Homo sapiens AKAP7, A-kinase anchor protein 7 isoform gamma [Q9P0M2]

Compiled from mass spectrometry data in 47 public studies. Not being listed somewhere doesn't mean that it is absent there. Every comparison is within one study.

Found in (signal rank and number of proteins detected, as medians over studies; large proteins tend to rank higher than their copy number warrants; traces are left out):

- occipital cortex [rank 1300 of 3800 (1 study)]
- uterine fluid [rank 1300 of 2400 (1 study)]
- temporal lobe [rank 1700 of 3800 (1 study)]
- Caco-2 cells [rank 2200 of 6000 (2 studies, 2100 to 2200)]
- hippocampus [rank 1900 of 4100 (1 study)]
- iPSC-derived podocytes [rank 1700 of 3400 (1 study)]
- prostate [rank 1600 of 2500 (1 study)]
- skeletal muscle fibers [rank 1800 of 3200 (1 study)]
- prefrontal cortex [rank 2900 of 8500 (1 study)]
- colon organoids [rank 3000 of 7400 (1 study)]
- jejunal enterocytes [rank 2800 of 6200 (1 study)]
- pancreatic tumor [rank 3100 of 7600 (1 study)]
- adrenal gland [rank 2800 of 6300 (3 studies, 2200 to 4200)]
- pancreatic duct-like organoids [rank 2200 of 3900 (1 study)]
- cerebral cortex [rank 2700 of 5600 (3 studies, 2700 to 4400)]
- blood [rank 2200 of 3400 (1 study)]
- brain [rank 2400 of 3800 (1 study)]
- parietal cortex [rank 2500 of 3700 (1 study)]
- jejunal mucosa [rank 3400 of 6400 (1 study)]
- Ewing sarcoma cells [rank 3600 of 7300 (1 study)]
- granulosa cells [rank 3200 of 5700 (1 study)]
- exocrine pancreas [rank 3500 of 6700 (1 study)]
- sperm [rank 3100 of 5000 (1 study)]
- right atrium [rank 3400 of 5200 (1 study)]
- germinal vesicle oocytes [rank 3700 of 6000 (1 study)]
- A673 cells [rank 3800 of 6300 (1 study)]
- transplanted colon organoids [rank 4200 of 6700 (1 study)]
- colon goblet cells [rank 4300 of 6800 (1 study)]
- mobilized peripheral blood CD34+ cells [rank 5200 of 8300 (1 study)]
- cerebral organoids [rank 5100 of 7800 (1 study)]
- THP-1 macrophages (Homo sapiens with Vaccinia virus) [rank 5000 of 7200 (1 study)]
- induced pluripotent stem cells [rank 5400 of 8400 (2 studies, 4300 to 6500)]
- PSN1 cells [rank 5700 of 8900 (1 study)]

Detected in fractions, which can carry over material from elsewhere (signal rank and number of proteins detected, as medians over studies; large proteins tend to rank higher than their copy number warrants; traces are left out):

- hippocampus, lysis buffer extract [rank 220 of 4300 (1 study)]
- seminal plasma, extracellular vesicles [rank 410 of 2200 (1 study)]

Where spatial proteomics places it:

- nucleus (UniProt gives lateral cell membrane and apical cell membrane) [NCI-H1975 cells]
- cytosol, including cytoskeleton [HCC827 cells]
- nucleosol [MCF7 cells]
- cytosol [HEK293 cells]

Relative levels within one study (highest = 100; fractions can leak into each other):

- CAL-51 cells 100, HCC38 cells 85, SUM149PT cells 66, HCC1419 cells 50, down to T47D cells 25
- Caco-2 cells membranes 100

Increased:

- differentiated epithelial cells of human colon organoids grown in vitro vs stem cells of human colon organoids grown in vitro | differentiated cells vs stem cells | 3.7-fold (n=3)
- goblet cells of human colon organoids grown in vitro vs stem cells of human colon organoids grown in vitro | goblet cells vs stem cells | 2-fold (n=3)
- 10-week cortical organoids differentiated from human induced pluripotent stem cells vs human induced pluripotent stem cells (UCLiOO017-A-1 line) | cortical organoids (IDMA medium) vs undifferentiated iPSCs | quantified only in IDMA organoid (n=3)
- 10-week cortical organoids differentiated from human induced pluripotent stem cells vs human induced pluripotent stem cells (UCLiOO017-A-1 line) | cortical organoids (BrainPhys medium) vs undifferentiated iPSCs | quantified only in BrainPhys organoid (n=3)
- H9 human embryonic stem cells differentiating into induced neurons by NGN2 induction | day 4 vs day 0 of neuronal differentiation | 1.8-fold (n=2)
- H9 human embryonic stem cells differentiating into induced neurons by NGN2 induction | day 6 vs day 0 of neuronal differentiation | 1.9-fold (n=2)
- H9 human embryonic stem cells differentiating into induced neurons by NGN2 induction | day 8 vs day 0 of neuronal differentiation | 2.2-fold (n=2)
- H9 human embryonic stem cells differentiating into induced neurons by NGN2 induction | day 10 vs day 0 of neuronal differentiation | 2.1-fold (n=2)
- H9 human embryonic stem cells differentiating into induced neurons by NGN2 induction | day 12 vs day 0 of neuronal differentiation | 1.9-fold (n=2)
- immortalized human KM155C25 skeletal muscle satellite cells | differentiation day 2 (48 h) vs proliferating myoblasts (day -1) | 1.8-fold (n=3)
- immortalized human KM155C25 skeletal muscle satellite cells | differentiation day 3 (72 h) vs proliferating myoblasts (day -1) | 2.5-fold (n=3)
- immortalized human KM155C25 skeletal muscle satellite cells | differentiation day 4 (96 h) vs proliferating myoblasts (day -1) | 2.1-fold (n=3)
- human NCI-H1944 lung adenocarcinoma cells | IFN-γ (48 h) vs no IFN-γ, both with negative control siRNA | 1.4-fold (n=3)
- pancreatic cells differentiated in vitro from human embryonic stem cell line HUES8 | day 59 duct-like organoids vs day 13 pancreatic progenitors | 1.6-fold (n=3)
- intact dorsal forebrain-enriched telencephalic organoids grown from human H9 embryonic stem cells | day 60 vs day 40 | 1.4-fold (n=3)
- intact dorsal forebrain-enriched telencephalic organoids grown from human H9 embryonic stem cells | day 90 vs day 60 | 4.6-fold (n=3)
- PMA-differentiated human THP-1 macrophages | MVA infection (12 h) vs mock-infected (12 h) | 1.5-fold (n=2)
- PMA-differentiated human THP-1 macrophages | MVA infection with cytosine arabinoside (12 h) vs mock-infected (12 h) | 1.6-fold (n=2)

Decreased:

- extracellular vesicles isolated from human amniotic fluid | term vs second trimester gestation | 2.1-fold (n=6)
- primary B cells isolated from human peripheral blood and cultured | EBV infection (2 days) vs uninfected | 1.9-fold (n=3)
- primary B cells isolated from human peripheral blood and cultured | EBV infection (4 days) vs uninfected | 4.9-fold (n=3)
- primary B cells isolated from human peripheral blood and cultured | EBV infection (7 days) vs uninfected | 8.7-fold (n=3)
- primary B cells isolated from human peripheral blood and cultured | EBV infection (14 days) vs uninfected | 6-fold (n=3)
- primary B cells isolated from human peripheral blood and cultured | EBV infection (28 days) vs uninfected | 5.5-fold (n=3)
- human induced pluripotent stem cell-derived retinal pigment epithelium monolayers | 12 h after enzymatic dissociation vs undissociated monolayer | 1.3-fold (n=3)
- human induced pluripotent stem cell-derived retinal pigment epithelium monolayers | 48 h after enzymatic dissociation vs undissociated monolayer | 2.3-fold (n=3)

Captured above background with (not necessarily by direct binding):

- anti-FLAG pull-downs from human HEK293 cells | wild-type PKA C alpha pull-down vs negative control | quantified only in PKA Ca WT (n=2)

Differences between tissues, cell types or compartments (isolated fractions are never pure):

- Homo sapiens | islets vs exocrine tissue, non-pregnant | 2.2-fold lower (n=6)